Large ribosomal subunit protein bL35 (rpmI) in Bacteroides thetaiotaomicron [Q8AAP0]

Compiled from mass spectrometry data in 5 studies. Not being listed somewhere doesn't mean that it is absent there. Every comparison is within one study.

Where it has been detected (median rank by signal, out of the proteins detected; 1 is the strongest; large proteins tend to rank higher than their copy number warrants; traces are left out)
cultured cells  no. 200 of 1900 (4 studies, 130 to 720)
cultured cells (Bacteroides thetaiotaomicron with Agathobacter rectalis)  no. 440 of 2000 (1 study)

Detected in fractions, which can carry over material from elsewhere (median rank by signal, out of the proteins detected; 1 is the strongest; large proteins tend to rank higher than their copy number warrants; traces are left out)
cultured cells, membranes  no. 200 of 3200 (1 study)

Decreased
egg-white protein vs glucose as sole carbon source [Bacteroides thetaiotaomicron VPI-5482 cultures in minimal medium]: 1.9× (n=3)
mucin vs glucose as sole carbon source [Bacteroides thetaiotaomicron VPI-5482 cultures in minimal medium]: 1.7× (n=3)
soy protein vs glucose as sole carbon source [Bacteroides thetaiotaomicron VPI-5482 cultures in minimal medium]: 1.5× (n=3)
co-culture with Agathobacter rectalis vs mono-culture [Bacteroides thetaiotaomicron grown anaerobically in mGAM medium]: 2.3× (n=4)
rokA deletion in ppGpp0 background vs ppGpp0 alone [whole cells of Bacteroides thetaiotaomicron VPI-5482]: 1.9× (n=6)